Title: Family with sequence similarity 192 member A (FAM192A), Gallus gallus

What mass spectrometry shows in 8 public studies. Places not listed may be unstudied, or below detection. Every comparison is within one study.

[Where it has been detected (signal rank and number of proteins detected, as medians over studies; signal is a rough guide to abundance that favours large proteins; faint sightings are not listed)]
  midbrain; rank 730 of 5800 (1 study)
  chondrogenic micromass culture; rank 1100 of 5900 (1 study)
  bursa of Fabricius (Gallus gallus with Reticuloendotheliosis virus); rank 1900 of 5600 (1 study)
  DT40 cells; rank 2200 of 5100 (2 studies, 1900 to 2500)
  brain; rank 2900 of 6300 (1 study)
  liver; rank 3600 of 5300 (1 study)

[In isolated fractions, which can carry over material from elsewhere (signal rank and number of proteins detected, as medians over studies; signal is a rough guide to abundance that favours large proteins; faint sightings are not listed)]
  DT40 cells, chromatin; rank 1200 of 4200 (1 study)

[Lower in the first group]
  chondrogenic micromass cultures from chicken embryonic limb bud chondroprogenitor cells | day 15 vs day 1 of chondrogenic culture | quantified only in Day 1 (n=3)

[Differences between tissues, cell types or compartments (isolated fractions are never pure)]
  Gallus gallus embryo cells | migrasomes (collagen) vs cell body | 2.1-fold lower (n=3)
  Gallus gallus embryo cells | migrasomes (trypsin) vs cell body | 2.4-fold lower (n=2)